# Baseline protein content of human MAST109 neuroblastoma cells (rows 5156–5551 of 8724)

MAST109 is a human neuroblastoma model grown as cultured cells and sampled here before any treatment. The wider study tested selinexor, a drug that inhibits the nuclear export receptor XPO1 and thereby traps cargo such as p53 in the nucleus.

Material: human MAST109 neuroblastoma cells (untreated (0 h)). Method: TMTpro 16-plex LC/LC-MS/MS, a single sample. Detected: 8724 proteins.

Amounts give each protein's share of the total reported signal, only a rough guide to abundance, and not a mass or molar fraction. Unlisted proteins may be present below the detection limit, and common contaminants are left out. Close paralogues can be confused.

5156. Cytochrome b-245 chaperone 1 (CYBC1)	16 ppm
5157. F-box/LRR-repeat protein 6 (FBXL6)	16 ppm
5158. Protein prenyltransferase alpha subunit repeat-containing protein 1 (PTAR1)	16 ppm
5159. Translocating chain-associated membrane protein 1 (TRAM1)	16 ppm
5160. Plastin-1 (PLS1)	16 ppm
5161. Protein PPP5D1 (PPP5D1)	16 ppm
5162. Tyrosine-protein kinase BTK (BTK)	16 ppm
5163. Adenomatous polyposis coli protein (APC)	16 ppm
5164. All trans-polyprenyl-diphosphate synthase PDSS2 (PDSS2)	16 ppm
5165. TAF6-like RNA polymerase II p300/CBP-associated factor-associated factor 65 kDa subunit 6L (TAF6L)	16 ppm
5166. Zinc finger protein 37 homolog (ZFP37)	16 ppm
5167. Collagen alpha-6(VI) chain (COL6A6)	16 ppm
5168. Centrosomal protein POC5 (POC5)	16 ppm
5169. Protein sidekick-1 (SDK1)	16 ppm
5170. F-box only protein 3 (FBXO3)	16 ppm
5171. Transcription factor E2F3 (E2F3)	16 ppm
5172. BTB/POZ domain-containing protein KCTD1 (KCTD1)	16 ppm
5173. Nucleotidyltransferase MB21D2 (MB21D2)	16 ppm
5174. Patatin-like phospholipase domain-containing protein 6 (PNPLA6)	16 ppm
5175. Single-strand selective monofunctional uracil DNA glycosylase (SMUG1)	16 ppm
5176. E3 ubiquitin-protein ligase Hakai (CBLL1)	16 ppm
5177. Neurochondrin (NCDN)	16 ppm
5178. Mitotic spindle assembly checkpoint protein MAD2B (MAD2L2)	16 ppm
5179. Ecotropic viral integration site 5 protein homolog (EVI5)	16 ppm
5180. Tonsoku-like protein (TONSL)	16 ppm
5181. NADH dehydrogenase [ubiquinone] 1 subunit C1, mitochondrial (NDUFC1)	16 ppm
5182. RB1-inducible coiled-coil protein 1 (RB1CC1)	16 ppm
5183. Small ribosomal subunit protein uS11m (MRPS11)	16 ppm
5184. Bifunctional arginine demethylase and lysyl-hydroxylase JMJD6 (JMJD6)	16 ppm
5185. Ras GTPase-activating-like protein IQGAP2 (IQGAP2)	16 ppm
5186. Disks large homolog 2 (DLG2)	16 ppm
5187. Immunoglobulin superfamily member 8 (IGSF8)	16 ppm
5188. E3 ubiquitin-protein ligase MSL2 (MSL2)	16 ppm
5189. Phosphatidylinositol 4-phosphate 3-kinase C2 domain-containing subunit beta (PIK3C2B)	16 ppm
5190. Microtubule cross-linking factor 1 (MTCL1)	16 ppm
5191. CD99 antigen-like protein 2 (CD99L2)	16 ppm
5192. Transmembrane protein 181 (TMEM181)	16 ppm
5193. RNA polymerase II subunit A C-terminal domain phosphatase SSU72 (SSU72)	16 ppm
5194. Ras-related GTP-binding protein D (RRAGD)	16 ppm
5195. Centrosomal protein of 135 kDa (CEP135)	16 ppm
5196. Tropomodulin-3 (TMOD3)	16 ppm
5197. BRCA2 and CDKN1A-interacting protein (BCCIP)	16 ppm
5198. Erythroid differentiation-related factor 1 (EDRF1)	16 ppm
5199. Cyclin-dependent kinases regulatory subunit 1 (CKS1B)	16 ppm
5200. F-box only protein 17 (FBXO17)	16 ppm
5201. Intraflagellar transport protein 46 homolog (IFT46)	16 ppm
5202. Transcription factor E2F7 (E2F7)	16 ppm
5203. Vacuolar protein sorting-associated protein 37A (VPS37A)	16 ppm
5204. SH2/SH3 adapter protein NCK1 (NCK1)	16 ppm
5205. NF-kappa-B inhibitor beta (NFKBIB)	16 ppm
5206. Unconventional myosin-Vc (MYO5C)	16 ppm
5207. Small nuclear ribonucleoprotein Sm D1 (SNRPD1)	16 ppm
5208. Caspase-3 (CASP3)	16 ppm
5209. Guanine nucleotide exchange protein SMCR8 (SMCR8)	16 ppm
5210. Transcription termination factor 1 (TTF1)	16 ppm
5211. Adaptin ear-binding coat-associated protein 1 (NECAP1)	16 ppm
5212. Translation initiation factor IF-3, mitochondrial (MTIF3)	16 ppm
5213. Collagen alpha-1(VI) chain (COL6A1)	15 ppm
5214. V-type proton ATPase 116 kDa subunit a 2 (ATP6V0A2)	15 ppm
5215. Myb/SANT-like DNA-binding domain-containing protein 4 (MSANTD4)	15 ppm
5216. Diphthine--ammonia ligase (DPH6)	15 ppm
5217. Stromal interaction molecule 1 (STIM1)	15 ppm
5218. Serine/threonine-protein kinase LMTK2 (LMTK2)	15 ppm
5219. Zinc finger protein 195 (ZNF195)	15 ppm
5220. Vesicle transport protein SEC20 (BNIP1)	15 ppm
5221. Coiled-coil domain-containing protein 186 (CCDC186)	15 ppm
5222. Torsin-1B (TOR1B)	15 ppm
5223. DNA-directed RNA polymerases I and III subunit RPAC1 (POLR1C)	15 ppm
5224. Arf-GAP domain and FG repeat-containing protein 2 (AGFG2)	15 ppm
5225. Trinucleotide repeat-containing gene 18 protein (TNRC18)	15 ppm
5226. 2-methoxy-6-polyprenyl-1,4-benzoquinol methylase, mitochondrial (COQ5)	15 ppm
5227. 3-hydroxyisobutyrate dehydrogenase, mitochondrial (HIBADH)	15 ppm
5228. Nonsense-mediated mRNA decay factor SMG9 (SMG9)	15 ppm
5229. Rho guanine nucleotide exchange factor 18 (ARHGEF18)	15 ppm
5230. LIM domain kinase 2 (LIMK2)	15 ppm
5231. Dolichyl-diphosphooligosaccharide--protein glycosyltransferase subunit DAD1 (DAD1)	15 ppm
5232. Golgi reassembly-stacking protein 2 (GORASP2)	15 ppm
5233. Trophinin (TRO)	15 ppm
5234. Phosphatidylserine synthase 1 (PTDSS1)	15 ppm
5235. Syntaxin-6 (STX6)	15 ppm
5236. Cytosolic endo-beta-N-acetylglucosaminidase (ENGASE)	15 ppm
5237. Lysine-specific demethylase 6A (KDM6A)	15 ppm
5238. SH3 domain-binding protein 1 (SH3BP1)	15 ppm
5239. Polypeptide N-acetylgalactosaminyltransferase 1 (GALNT1)	15 ppm
5240. GPN-loop GTPase 1 (GPN1)	15 ppm
5241. G protein-regulated inducer of neurite outgrowth 3 (GPRIN3)	15 ppm
5242. Neuroguidin (NGDN)	15 ppm
5243. Spermatogenesis-associated serine-rich protein 2 (SPATS2)	15 ppm
5244. Protein tyrosine phosphatase type IVA 1 (PTP4A1)	15 ppm
5245. Homer protein homolog 1 (HOMER1)	15 ppm
5246. Leucine-rich repeat and fibronectin type III domain-containing protein 1 (LRFN1)	15 ppm
5247. Filamin-A-interacting protein 1 (FILIP1)	15 ppm
5248. General transcription factor IIH subunit 3 (GTF2H3)	15 ppm
5249. Putative ATP-dependent DNA helicase DDX11-like protein 8 (DDX11L8)	15 ppm
5250. TOM1-like protein 2 (TOM1L2)	15 ppm
5251. BEN domain-containing protein 5 (BEND5)	15 ppm
5252. Ubiquitin carboxyl-terminal hydrolase 25 (USP25)	15 ppm
5253. Aspartyl/asparaginyl beta-hydroxylase (ASPH)	15 ppm
5254. Cytoplasmic dynein 2 heavy chain 1 (DYNC2H1)	15 ppm
5255. Ras-related GTP-binding protein C (RRAGC)	15 ppm
5256. Dual specificity protein kinase CLK2 (CLK2)	15 ppm
5257. Ubiquitin carboxyl-terminal hydrolase 42 (USP42)	15 ppm
5258. Acyl-CoA dehydrogenase family member 10 (ACAD10)	15 ppm
5259. DNA polymerase zeta catalytic subunit (REV3L)	15 ppm
5260. WD repeat-containing protein 55 (WDR55)	15 ppm
5261. VPS35 endosomal protein-sorting factor-like (VPS35L)	15 ppm
5262. ATP-dependent DNA helicase DDX11 (DDX11)	15 ppm
5263. Uncharacterized protein C1orf21 (C1orf21)	15 ppm
5264. RAB11-binding protein RELCH (RELCH)	15 ppm
5265. Pyridine nucleotide-disulfide oxidoreductase domain-containing protein 1 (PYROXD1)	15 ppm
5266. Guanine nucleotide exchange factor MSS4 (RABIF)	15 ppm
5267. Zinc finger MIZ domain-containing protein 1 (ZMIZ1)	15 ppm
5268. H(+)/Cl(-) exchange transporter 7 (CLCN7)	15 ppm
5269. Secernin-2 (SCRN2)	15 ppm
5270. Trafficking protein particle complex subunit 2-like protein (TRAPPC2L)	15 ppm
5271. Membralin (TMEM259)	15 ppm
5272. Epsin-1 (EPN1)	15 ppm
5273. Exopolyphosphatase PRUNE1 (PRUNE1)	15 ppm
5274. Glycolipid transfer protein (GLTP)	15 ppm
5275. Nuclear factor interleukin-3-regulated protein (NFIL3)	15 ppm
5276. Enhancer of polycomb homolog 1 (EPC1)	15 ppm
5277. Uncharacterized protein C1orf50 (C1orf50)	15 ppm
5278. Macoilin (MACO1)	15 ppm
5279. ETS domain-containing protein Elk-1 (ELK1)	15 ppm
5280. Sentrin-specific protease 1 (SENP1)	15 ppm
5281. m7GpppN-mRNA hydrolase (DCP2)	15 ppm
5282. Phosphatidylserine decarboxylase proenzyme, mitochondrial (PISD)	15 ppm
5283. Zinc finger MIZ domain-containing protein 2 (ZMIZ2)	15 ppm
5284. Alpha-L-iduronidase (IDUA)	15 ppm
5285. cDNA FLJ10753 fis, clone NT2RP3004539, highly similar to Pentatricopeptide repeat protein 1 (B3KMD7)	15 ppm
5286. Hsp90 co-chaperone Cdc37-like 1 (CDC37L1)	15 ppm
5287. F-box/LRR-repeat protein 20 (FBXL20)	15 ppm
5288. N-acetylgalactosaminyltransferase 7 (GALNT7)	15 ppm
5289. Ras-related protein Rap-2a (RAP2A)	15 ppm
5290. Microtubule-associated protein 6 (MAP6)	15 ppm
5291. Pleckstrin homology domain-containing family A member 6 (PLEKHA6)	15 ppm
5292. PR domain zinc finger protein 10 (PRDM10)	15 ppm
5293. Zinc finger protein 555 (ZNF555)	15 ppm
5294. Dixin (DIXDC1)	15 ppm
5295. Centromere protein L (CENPL)	15 ppm
5296. Poly(A) polymerase gamma (PAPOLG)	15 ppm
5297. Protein AMN1 homolog (AMN1)	15 ppm
5298. Inactive phospholipase C-like protein 1 (PLCL1)	15 ppm
5299. Cell division cycle-associated protein 2 (CDCA2)	15 ppm
5300. DISP complex protein LRCH3 (LRCH3)	15 ppm
5301. Protein SERAC1 (SERAC1)	15 ppm
5302. Protein CLEC16A (CLEC16A)	15 ppm
5303. E3 ubiquitin-protein ligase RING1 (RING1)	15 ppm
5304. Nucleoplasmin-2 (NPM2)	15 ppm
5305. Disks large homolog 5 (DLG5)	15 ppm
5306. Intraflagellar transport protein 88 homolog (IFT88)	15 ppm
5307. Dynein axonemal heavy chain 5 (DNAH5)	15 ppm
5308. Creatine kinase S-type, mitochondrial (CKMT2)	15 ppm
5309. Sphingosine-1-phosphate phosphatase 1 (SGPP1)	15 ppm
5310. Zinc finger protein 593 (ZNF593)	15 ppm
5311. Zinc finger protein 385A (ZNF385A)	15 ppm
5312. Helicase MOV-10 (MOV10)	15 ppm
5313. Protein-lysine N-trimethyltransferase SMYD5 (SMYD5)	15 ppm
5314. Cullin-7 (CUL7)	15 ppm
5315. Transcriptional regulator Kaiso (ZBTB33)	15 ppm
5316. DNA polymerase epsilon subunit 2 (POLE2)	15 ppm
5317. Tripeptidyl-peptidase 1 (TPP1)	15 ppm
5318. Peptidyl-prolyl cis-trans isomerase FKBP9 (FKBP9)	15 ppm
5319. A-kinase anchor protein 8-like (AKAP8L)	15 ppm
5320. Vesicle-associated membrane protein 2 (VAMP2)	15 ppm
5321. Elongator complex protein 6 (ELP6)	15 ppm
5322. Lysine-specific demethylase 4B (KDM4B)	15 ppm
5323. Delta-1-pyrroline-5-carboxylate dehydrogenase, mitochondrial (ALDH4A1)	15 ppm
5324. UPF0489 protein C5orf22 (C5orf22)	15 ppm
5325. Putative monooxygenase p33MONOX (KIAA1191)	15 ppm
5326. Hyaluronan mediated motility receptor (HMMR)	15 ppm
5327. Collagen alpha-1(XVIII) chain (COL18A1)	15 ppm
5328. Bridge-like lipid transfer protein family member 3A (BLTP3A)	15 ppm
5329. Protein LIAT1 (LIAT1)	15 ppm
5330. Sentrin-specific protease 6 (SENP6)	15 ppm
5331. Negative regulator of P-body association (NBDY)	15 ppm
5332. Glucose-fructose oxidoreductase domain-containing protein 1 (GFOD1)	15 ppm
5333. E3 ubiquitin-protein ligase HACE1 (HACE1)	15 ppm
5334. NEDD4-binding protein 1 (N4BP1)	15 ppm
5335. PR domain zinc finger protein 2 (PRDM2)	15 ppm
5336. Insulin-like growth factor-binding protein 2 (IGFBP2)	15 ppm
5337. Cytochrome c oxidase assembly factor 1 homolog (COA1)	15 ppm
5338. NEDD4-binding protein 2-like 2 (N4BP2L2)	15 ppm
5339. Breast cancer anti-estrogen resistance protein 1 (BCAR1)	15 ppm
5340. Cysteine and glycine-rich protein 2 (CSRP2)	15 ppm
5341. E3 ubiquitin-protein ligase RNF169 (RNF169)	15 ppm
5342. NEDD4-like E3 ubiquitin-protein ligase WWP1 (WWP1)	15 ppm
5343. Membrane-associated phosphatidylinositol transfer protein 1 (PITPNM1)	15 ppm
5344. Cyclic AMP-dependent transcription factor ATF-6 alpha (ATF6)	15 ppm
5345. Oxysterol-binding protein-related protein 7 (OSBPL7)	15 ppm
5346. Breast cancer metastasis-suppressor 1-like protein (BRMS1L)	15 ppm
5347. Homer protein homolog 3 (HOMER3)	15 ppm
5348. UPF0415 protein C7orf25 (C7orf25)	15 ppm
5349. Alpha-ketoglutarate-dependent dioxygenase alkB homolog 4 (ALKBH4)	15 ppm
5350. E3 ubiquitin-protein ligase TRIM9 (TRIM9)	15 ppm
5351. ADO_64564744_295aa	15 ppm
5352. Ribosomal protein S6 kinase alpha-6 (RPS6KA6)	15 ppm
5353. Adhesion G protein-coupled receptor L1 (ADGRL1)	15 ppm
5354. DNA-binding protein RFXANK (RFXANK)	15 ppm
5355. Queuine tRNA-ribosyltransferase accessory subunit 2 (QTRT2)	15 ppm
5356. Son of sevenless homolog 2 (SOS2)	15 ppm
5357. Transmembrane protein 168 (TMEM168)	15 ppm
5358. Intraflagellar transport protein 27 homolog (IFT27)	15 ppm
5359. Lysine-specific demethylase 5A (KDM5A)	15 ppm
5360. SLAIN motif-containing protein 2 (SLAIN2)	15 ppm
5361. Engulfment and cell motility protein 2 (ELMO2)	15 ppm
5362. mRNA-decapping enzyme 1A (DCP1A)	15 ppm
5363. Baculoviral IAP repeat-containing protein 2 (BIRC2)	15 ppm
5364. Cyclin-A2 (CCNA2)	15 ppm
5365. TBC1 domain family member 16 (TBC1D16)	15 ppm
5366. Rhotekin-2 (RTKN2)	15 ppm
5367. Zinc finger CCCH-type antiviral protein 1-like (ZC3HAV1L)	15 ppm
5368. Centrosomal protein 43 (CEP43)	15 ppm
5369. Major facilitator superfamily domain-containing protein 10 (MFSD10)	15 ppm
5370. WD repeat, SAM and U-box domain-containing protein 1 (WDSUB1)	14 ppm
5371. Leucine-rich repeat-containing protein 4B (LRRC4B)	14 ppm
5372. Protein NDRG3 (NDRG3)	14 ppm
5373. 5-aminolevulinate synthase, non-specific, mitochondrial (ALAS1)	14 ppm
5374. Separin (ESPL1)	14 ppm
5375. Lysophosphatidylcholine acyltransferase 2 (LPCAT2)	14 ppm
5376. Phosphatidylinositol 3-kinase catalytic subunit type 3 (PIK3C3)	14 ppm
5377. Family with sequence similarity 40, member B (FAM40B)	14 ppm
5378. Zinc finger protein 90 homolog (ZFP90)	14 ppm
5379. Histone-lysine N-methyltransferase SETD1A (SETD1A)	14 ppm
5380. MBT domain-containing protein 1 (MBTD1)	14 ppm
5381. Protein IMPACT (IMPACT)	14 ppm
5382. Amyloid-beta A4 precursor protein-binding family A member 1 (APBA1)	14 ppm
5383. Zinc finger protein 106 homolog (Mouse), isoform CRA_a (ZFP106)	14 ppm
5384. Zinc finger protein 623 (ZNF623)	14 ppm
5385. Chondroitin sulfate N-acetylgalactosaminyltransferase 2 (CSGALNACT2)	14 ppm
5386. Torsin-1A (TOR1A)	14 ppm
5387. Splicing factor Cactin (CACTIN)	14 ppm
5388. WD repeat-containing protein 13 (WDR13)	14 ppm
5389. Eukaryotic translation initiation factor 3 subunit M (EIF3M)	14 ppm
5390. Suppressor of IKBKE 1 (SIKE1)	14 ppm
5391. Transmembrane protein 131 (TMEM131)	14 ppm
5392. OTU domain-containing protein 4 (OTUD4)	14 ppm
5393. Probable E3 ubiquitin-protein ligase HERC4 (HERC4)	14 ppm
5394. RAC-beta serine/threonine-protein kinase (AKT2)	14 ppm
5395. Zinc fingers and homeoboxes protein 1 (ZHX1)	14 ppm
5396. Lipolysis-stimulated lipoprotein receptor (LSR)	14 ppm
5397. Transmembrane emp24 domain-containing protein 5 (TMED5)	14 ppm
5398. Ribosome assembly protein METTL17, mitochondrial (METTL17)	14 ppm
5399. Dynein axonemal heavy chain 6 (DNAH6)	14 ppm
5400. Bromodomain adjacent to zinc finger domain protein 2B (BAZ2B)	14 ppm
5401. Mitochondrial antiviral-signaling protein (MAVS)	14 ppm
5402. Versican core protein (VCAN)	14 ppm
5403. Solute carrier family 38 member 10 (SLC38A10)	14 ppm
5404. Phosphorylase b kinase regulatory subunit alpha, liver isoform (PHKA2)	14 ppm
5405. Syntaxin-10 (STX10)	14 ppm
5406. Voltage-dependent calcium channel gamma-8 subunit (CACNG8)	14 ppm
5407. Rab proteins geranylgeranyltransferase component A 1 (CHM)	14 ppm
5408. Protein odr-4 homolog (ODR4)	14 ppm
5409. 5-cytosine rRNA methyltransferase NSUN4 (NSUN4)	14 ppm
5410. Gem-associated protein 2 (GEMIN2)	14 ppm
5411. Transcription termination factor 1, mitochondrial (MTERF1)	14 ppm
5412. cDNA FLJ53788, highly similar to Homo sapiens misato homolog 1 (MSTO1), mRNA (B4DHK3)	14 ppm
5413. Guanine nucleotide-binding protein G(I)/G(S)/G(O) subunit gamma-12 (GNG12)	14 ppm
5414. AP-4 complex subunit epsilon-1 (AP4E1)	14 ppm
5415. AP-5 complex subunit zeta-1 (AP5Z1)	14 ppm
5416. Cell growth regulator with EF hand domain protein 1 (CGREF1)	14 ppm
5417. Delta-aminolevulinic acid dehydratase (ALAD)	14 ppm
5418. Dachshund homolog 2 (DACH2)	14 ppm
5419. FH1/FH2 domain-containing protein 1 (FHOD1)	14 ppm
5420. Nuclear receptor coactivator 4 (NCOA4)	14 ppm
5421. Dedicator of cytokinesis protein 10 (DOCK10)	14 ppm
5422. Mitochondrial import inner membrane translocase subunit Tim21 (TIMM21)	14 ppm
5423. BCL2/adenovirus E1B 19 kDa protein-interacting protein 3 (BNIP3)	14 ppm
5424. Butyrophilin subfamily 2 member A1 (BTN2A1)	14 ppm
5425. Peroxisomal biogenesis factor 3 (PEX3)	14 ppm
5426. Leucyl-cystinyl aminopeptidase (LNPEP)	14 ppm
5427. Mitochondrial potassium channel ATP-binding subunit (ABCB8)	14 ppm
5428. Choline dehydrogenase, mitochondrial (CHDH)	14 ppm
5429. Histone-lysine N-methyltransferase, H3 lysine-79 specific (DOT1L)	14 ppm
5430. Pyridoxal kinase (PDXK)	14 ppm
5431. Proline-rich AKT1 substrate 1 (AKT1S1)	14 ppm
5432. LON peptidase N-terminal domain and RING finger protein 2 (LONRF2)	14 ppm
5433. Protein TALPID3 (KIAA0586)	14 ppm
5434. Amyloid-beta A4 precursor protein-binding family A member 2 (APBA2)	14 ppm
5435. Calmodulin-regulated spectrin-associated protein 3 (CAMSAP3)	14 ppm
5436. cDNA FLJ50917, highly similar to Propionyl-CoA carboxylase beta chain, mitochondrial (B7Z7U9)	14 ppm
5437. E3 ubiquitin-protein ligase ARIH2 (ARIH2)	14 ppm
5438. Fidgetin (FIGN)	14 ppm
5439. E3 ubiquitin-protein ligase UBR2 (UBR2)	14 ppm
5440. MAP3K12-binding inhibitory protein 1 (MBIP)	14 ppm
5441. Dyslexia-associated protein KIAA0319-like protein (KIAA0319L)	14 ppm
5442. Pre-B-cell leukemia transcription factor 3 (PBX3)	14 ppm
5443. Transcription factor ETV6 (ETV6)	14 ppm
5444. Actin-binding protein WASF3 (WASF3)	14 ppm
5445. Histone-lysine N-methyltransferase 2C (KMT2C)	14 ppm
5446. Insulin gene enhancer protein ISL-2 (ISL2)	14 ppm
5447. BAG family molecular chaperone regulator 1 (BAG1)	14 ppm
5448. Probable RNA-binding protein EIF1AD (EIF1AD)	14 ppm
5449. DNA-3-methyladenine glycosylase (MPG)	14 ppm
5450. DnaJ homolog subfamily B member 4 (DNAJB4)	14 ppm
5451. Actin-related protein 2/3 complex subunit 1B (ARPC1B)	14 ppm
5452. 1-acyl-sn-glycerol-3-phosphate acyltransferase alpha (AGPAT1)	14 ppm
5453. Coagulation factor XIII A chain (F13A1)	14 ppm
5454. Terminal nucleotidyltransferase 4B (TENT4B)	14 ppm
5455. Shootin-1 (SHTN1)	14 ppm
5456. Serine incorporator 1 (SERINC1)	14 ppm
5457. Diacylglycerol kinase epsilon (DGKE)	14 ppm
5458. Receptor expression-enhancing protein 1 (REEP1)	14 ppm
5459. E3 ubiquitin-protein ligase makorin-2 (MKRN2)	14 ppm
5460. E3 ubiquitin-protein ligase MIB1 (MIB1)	14 ppm
5461. Myomegalin (PDE4DIP)	14 ppm
5462. tRNA-splicing endonuclease subunit Sen54 (TSEN54)	14 ppm
5463. Zinc finger homeobox protein 4 (ZFHX4)	14 ppm
5464. Dihydroorotate dehydrogenase (quinone), mitochondrial (DHODH)	14 ppm
5465. tRNA selenocysteine 1-associated protein 1 (TRNAU1AP)	14 ppm
5466. Autophagy-related protein 2 homolog B (ATG2B)	14 ppm
5467. Sorting nexin-32 (SNX32)	14 ppm
5468. Protein FEV (FEV)	14 ppm
5469. Nuclear receptor coactivator 2 (NCOA2)	14 ppm
5470. Protein O-linked-mannose beta-1,2-N-acetylglucosaminyltransferase 1 (POMGNT1)	14 ppm
5471. Low-density lipoprotein receptor (LDLR)	14 ppm
5472. Zinc finger protein Rlf (RLF)	14 ppm
5473. Melanoma-associated antigen D4 (MAGED4)	14 ppm
5474. UDP-glucose 4-epimerase (GALE)	14 ppm
5475. Dystrobrevin beta (DTNB)	14 ppm
5476. CCR4-NOT transcription complex subunit 11 (CNOT11)	14 ppm
5477. Collagen alpha-3(V) chain (COL5A3)	14 ppm
5478. DNA-directed RNA polymerases I and III subunit RPAC2 (POLR1D)	14 ppm
5479. Cyclin-Y-like protein 1 (CCNYL1)	14 ppm
5480. Synaptojanin-2 (SYNJ2)	14 ppm
5481. Microtubule-associated tumor suppressor 1 (MTUS1)	14 ppm
5482. Zinc finger protein 594 (ZNF594)	14 ppm
5483. ATPase family AAA domain-containing protein 2B (ATAD2B)	14 ppm
5484. Transcription factor Dp-1 (TFDP1)	14 ppm
5485. Zinc finger CCHC domain-containing protein 8 (ZCCHC8)	14 ppm
5486. Autophagy protein 5 (ATG5)	14 ppm
5487. Arf-GAP with SH3 domain, ANK repeat and PH domain-containing protein 2 (ASAP2)	14 ppm
5488. Peroxisomal targeting signal 1 receptor (PEX5)	14 ppm
5489. Liprin-beta-1 (PPFIBP1)	14 ppm
5490. Protein FAM162A (FAM162A)	14 ppm
5491. PTBP1_797497_128aa	14 ppm
5492. Snurportin-1 (SNUPN)	14 ppm
5493. Heat shock 70 kDa protein 12A (HSPA12A)	14 ppm
5494. ER membrane protein complex subunit 10 (EMC10)	14 ppm
5495. mRNA-decapping enzyme 1B (DCP1B)	14 ppm
5496. Vesicle-associated membrane protein 3 (VAMP3)	14 ppm
5497. COP9 signalosome complex subunit 6 (COPS6)	14 ppm
5498. Nucleosome assembly protein 1-like 5 (NAP1L5)	14 ppm
5499. Leukocyte receptor cluster member 8 (LENG8)	14 ppm
5500. Actin nucleation-promoting factor WASL (WASL)	14 ppm
5501. Neuroserpin (SERPINI1)	14 ppm
5502. Mitochondrial inner membrane m-AAA protease component paraplegin (SPG7)	14 ppm
5503. Serologically defined colon cancer antigen 8 (SDCCAG8)	14 ppm
5504. La-related protein 4 (LARP4)	14 ppm
5505. Solute carrier family 22 member 17 (SLC22A17)	14 ppm
5506. CXXC motif containing zinc binding protein (CZIB)	14 ppm
5507. Embryonal Fyn-associated substrate (EFS)	14 ppm
5508. Ephrin-B3 (EFNB3)	14 ppm
5509. Protein kinase C delta type (PRKCD)	14 ppm
5510. Tetratricopeptide repeat protein 39C (TTC39C)	14 ppm
5511. Serine/threonine-protein phosphatase 2A regulatory subunit B'' subunit beta (PPP2R3B)	14 ppm
5512. Trafficking protein particle complex subunit 10 (TRAPPC10)	14 ppm
5513. Supervillin (SVIL)	14 ppm
5514. Denticleless protein homolog (DTL)	14 ppm
5515. Pleckstrin homology domain-containing family A member 3 (PLEKHA3)	14 ppm
5516. Heat shock 70 kDa protein 13 (HSPA13)	14 ppm
5517. Ras-related protein Rap-2c (RAP2C)	14 ppm
5518. Mitochondrial calcium uniporter regulator 1 (MCUR1)	14 ppm
5519. Anion exchange protein 2 (SLC4A2)	14 ppm
5520. BCAS3 microtubule associated cell migration factor (BCAS3)	14 ppm
5521. Adenylate kinase isoenzyme 6 (AK6)	14 ppm
5522. Septin-10 (SEPTIN10)	14 ppm
5523. Calcineurin subunit B type 1 (PPP3R1)	14 ppm
5524. G protein-coupled receptor kinase 5 (GRK5)	14 ppm
5525. tRNA 2'-phosphotransferase 1 (TRPT1)	14 ppm
5526. cAMP-dependent protein kinase type I-beta regulatory subunit (PRKAR1B)	14 ppm
5527. RNA-binding region-containing protein 3 (RNPC3)	14 ppm
5528. CREB-regulated transcription coactivator 2 (CRTC2)	14 ppm
5529. E3 ubiquitin-protein ligase UHRF2 (UHRF2)	14 ppm
5530. Thioredoxin-like protein 4B (TXNL4B)	14 ppm
5531. Neuron-specific calcium-binding protein hippocalcin (HPCA)	14 ppm
5532. Cytosolic Fe-S cluster assembly factor NUBP2 (NUBP2)	14 ppm
5533. Constitutive coactivator of peroxisome proliferator-activated receptor gamma (FAM120B)	14 ppm
5534. Solute carrier family 12 member 2 (SLC12A2)	14 ppm
5535. Phosphatidylinositol 4,5-bisphosphate 3-kinase catalytic subunit beta isoform (PIK3CB)	14 ppm
5536. Dipeptidyl peptidase 1 (CTSC)	14 ppm
5537. ADP-ribosylhydrolase ARH3 (ADPRS)	14 ppm
5538. Ephrin type-B receptor 4 (EPHB4)	14 ppm
5539. Vascular endothelial zinc finger 1 (VEZF1)	14 ppm
5540. Ubiquinol-cytochrome c reductase complex assembly factor 2 (UQCC2)	14 ppm
5541. Ras-related protein Rab-23 (RAB23)	14 ppm
5542. Abasic site processing protein HMCES (HMCES)	14 ppm
5543. Serine/threonine-protein kinase 3 (STK3)	14 ppm
5544. Plexin-B1 (PLXNB1)	13 ppm
5545. Putative divalent cation/proton antiporter TMEM165 (TMEM165)	13 ppm
5546. Vacuolar protein sorting-associated protein 8 homolog (VPS8)	13 ppm
5547. FLYWCH family member 2 (FLYWCH2)	13 ppm
5548. Ankyrin repeat domain-containing protein 35 (ANKRD35)	13 ppm
5549. RIMS-binding protein 2 (RIMBP2)	13 ppm
5550. E3 ubiquitin-protein ligase TRIM4 (TRIM4)	13 ppm
5551. Puratrophin-1 (PLEKHG4)	13 ppm